Protein enabled (ena) in Drosophila melanogaster

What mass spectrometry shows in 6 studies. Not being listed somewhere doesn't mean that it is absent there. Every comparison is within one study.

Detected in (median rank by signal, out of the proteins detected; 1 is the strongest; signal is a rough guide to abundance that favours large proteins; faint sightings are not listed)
S2R+ cells  #2500 of 4200 (1 study)
prepupa  #3400 of 6900 (1 study)
testis  #3300 of 5700 (1 study)

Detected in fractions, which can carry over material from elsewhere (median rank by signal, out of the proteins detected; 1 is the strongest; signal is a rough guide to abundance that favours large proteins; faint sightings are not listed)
S2 cells, lipid droplets  #760 of 4100 (1 study)
L2-4 cells, soluble nuclear extract  #850 of 3800 (1 study)
L2-4 cells, chromatin  #820 of 3400 (1 study)

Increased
Fl(2)d knockdown vs lacZ control knockdown — Drosophila S2R+ cells — 2.4-fold (n=4)
Virilizer knockdown vs lacZ control knockdown — Drosophila S2R+ cells — 1.6-fold (n=4)

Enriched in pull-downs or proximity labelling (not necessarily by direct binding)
Myc-Mkrn1 pull-down vs Myc-GFP pull-down — anti-Myc pull-downs from Drosophila S2R+ cells — quantified only in Mkrn1 bait (n=3, technical repeats)